# phldb2b Pleckstrin homology-like domain family B member 1 in Danio rerio

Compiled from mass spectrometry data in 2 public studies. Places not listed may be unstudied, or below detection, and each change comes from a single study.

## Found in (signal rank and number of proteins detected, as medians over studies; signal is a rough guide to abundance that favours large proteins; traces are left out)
- larval trunk — rank 1700 of 5700 (1 study)
- PAC2 cells — rank 4100 of 6400 (1 study)

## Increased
- day 18 (early stationary phase) vs day 7 (mid-exponential phase), in zebrafish PAC2 embryonic cell line cultured cells: 1.7x (n=3)